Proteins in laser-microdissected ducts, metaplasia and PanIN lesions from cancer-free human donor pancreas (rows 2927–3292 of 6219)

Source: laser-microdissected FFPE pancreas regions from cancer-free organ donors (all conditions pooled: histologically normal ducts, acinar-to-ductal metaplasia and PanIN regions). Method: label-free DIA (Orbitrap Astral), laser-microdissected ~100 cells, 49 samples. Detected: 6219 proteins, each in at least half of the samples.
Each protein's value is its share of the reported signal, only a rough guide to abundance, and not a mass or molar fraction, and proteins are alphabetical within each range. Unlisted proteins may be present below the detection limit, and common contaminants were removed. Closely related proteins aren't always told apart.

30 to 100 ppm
A1CF; ABCC6; ABHD12; ACOT11; ACP2; AGK; AGO2; AHDC1; AHR; AKAP13; AKT1S1; ALG11; ALG13; ALG5; ANO10; APOA4; APOL2; ARFGEF2; ARHGEF18; ARHGEF37; ARHGEF5; ARL6IP4; ARMCX3; ARMT1; ARSA; ASB15; ASB6; ATAD1; ATG16L1.
ATG7; ATL2; ATP2B1; ATP6V1C1; ATP6V1H; ATXN10; AVL9; B3GALT5; BAG1; BAIAP2L1; BLOC1S2; C11orf68; C17orf75; C1GALT1; C2CD5; C6; C8orf82; CA13; CAAP1; CAPN6; CARD19; CARS2; CASR; CCDC50; CCDC90B; CDC42EP1; CDH5; CDK13; CELA3B.
CEMIP2; CHMP4A; CKAP5; CLASP2; CLASRP; CLCC1; CLUAP1; CLUH; CMTR1; COMMD4; COQ7; COX7A2L; CPPED1; CTPS2; CTR9; CWF19L1; DCN; DDR1; DDX24; DDX47; DDX54; DHRS3; DIAPH2; DIDO1; DMBT1; DNAJC10; DNAJC7; DPP4; DYNC1LI1.
EEA1; EHHADH; EIF2AK2; ELAPOR1; ELF1; ELMO3; EMC7; ENDOG; ENOSF1; EPB41; EPS8L1; ERBIN; ERLEC1; EXOC6B; EXOC7; EXOSC8; FAM50A; FCGBP; FDFT1; FEN1; FGG; FIBP; FKBP11; FKBP15; FLAD1; FMOD; FSCN1; FYCO1; GAPVD1.
GATAD2A; GCC2; GIGYF2; GIT1; GLRX5; GNS; GOLGA4; GOLGA5; GOLT1B; GPAA1; GPR89A/GPR89B; GTF2F1; GTF3C2; GTPBP1; GUK1; GYG1; GYS1; HAAO; HDDC2; HEATR3; HLA-C; HMG20A; HMGB3; HMGCS1; HOMER2; HOOK1; HSPA14; HSPBP1; IGBP1.
IGF2R; IGLC3; INTS1; INTS11; IRF6; IRF9; IWS1; KDM1A; KLC1; KNTC1; LAMA3; LAMC2; LARS2; LDAH; LEMD3; LIN7A; LMAN2L; LPCAT3; LRRC40; LSG1; LSM14A; MAN2B1; MAP2K6; MARK2; MBD2; MCM3; MEAF6; MGMT; MLF2.
MPG; MRPL13; MRPL14; MRPL21; MRPL24; MRPL41; MRPL54; MRPL55; MRPS2; MRPS22; MRPS24; MRPS7; MSH6; MT-ND4; MTOR; MTPAP; MYD88; MYEF2; NACC1; NAGLU; NDUFB6; NECAP2; NEK9; NELFCD; NENF; NFKB2; NHERF4; NIPSNAP1; NLN.
NMES1; NMI; NOL6; NOL7; NOL9; NOSTRIN; NPNT; NT5C2; NUDCD3; NUDT4; NUP43; OGA; OGT; OSBPL8; OXA1L; OXR1; PARN; PARP14; PCDH1; PCNT; PCSK1N; PDE4DIP; PDP1; PFDN4; PGGT1B; PHIP; PLA2G4A; PLCG2; PLXND1.
PMPCA; POGLUT1; POLB; POLR1C; POLR2L; POP7; PPIC; PPIL2; PPIL3; PPM1B; PRPF38A; PSMG1; PTGIS; PTPN1; PTPRE; PUS1; PWP2; PXDC1; RAB11FIP5; RALGAPB; RASEF; RBM26; RBM27; RBM28; RBM33; RCN2; RDX; REG1B; RFC2.
RFC5; RFX1; RGS18; RHBDF1; RHEB; RNF20; RNF31; RPL37A; RPRD2; RPS4Y1; RPS6KA4; RRAGA; RRP12; RRP1B; RRP9; RUFY1; RUSF1; SART1; SCAF11; SCAF4; SCYL1; SDSL; SEH1L; SELENOO; SEPSECS; SERAC1; SERPINE2; SGSH; SHARPIN.
SHPK; SIGLEC1; SLC16A7; SLC25A46; SLC35F6; SMAD3; SORL1; SPATA20; STAG1; STAM; STAM2; STEAP3; STRIP1; STRN3; STX5; SUGP2; SUPV3L1; SYAP1; TACO1; TAOK3; TAPT1; TBC1D4; TBC1D9B; TBL3; TERF2IP; TEX10; TFRC; TGOLN2; THOC5.
TIA1; TIMM50; TM7SF2; TMEM214; TMPPE; TMUB1; TMX2; TP53BP2; TP53I11; TPRKB; TRABD; TRADD; TRAF2; TRMT10C; TRNT1; TTC39A; TXNRD2; TYK2; UBE2R2; UBE4A; UBLCP1; UBR1; UQCR10; USP46; USP47; UTP3; VAV2; VKORC1L1; VPS11.
VPS13A; VPS33A; VPS33B; VPS35L; VPS37C; VPS45; VPS51; WARS1; WDFY1; WDR33; WDR43; WDR5; WNK1; XDH; YIPF6; ZC3H11A; ZWILCH; ZZEF1.